# HexCer 18:1;O2/25:0;O

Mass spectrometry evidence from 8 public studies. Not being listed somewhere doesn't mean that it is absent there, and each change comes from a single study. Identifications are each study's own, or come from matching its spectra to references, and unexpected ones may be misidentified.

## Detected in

• bone (Homo sapiens) [1 study]
• superior frontal grey matter (Homo sapiens) [1 study]
• superior frontal white matter (Homo sapiens) [1 study]
• superior parietal grey matter (Homo sapiens) [1 study]
• superior parietal white matter (Homo sapiens) [1 study]
• hippocampus (Homo sapiens) [1 study]
• temporal cortex (Brodmann area 38) (Homo sapiens) [1 study]
• dorsolateral prefrontal cortex (Homo sapiens) [1 study]
• brain (Mus musculus) [1 study]
• brown adipose tissue (Mus musculus) [1 study]
• eye (Mus musculus) [1 study]
• skeletal muscle (Mus musculus) [1 study]
• lung (Mus musculus) [1 study]

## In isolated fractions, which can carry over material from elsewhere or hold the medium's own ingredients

• skeletal muscle, mitochondria (Mus musculus) [1 study]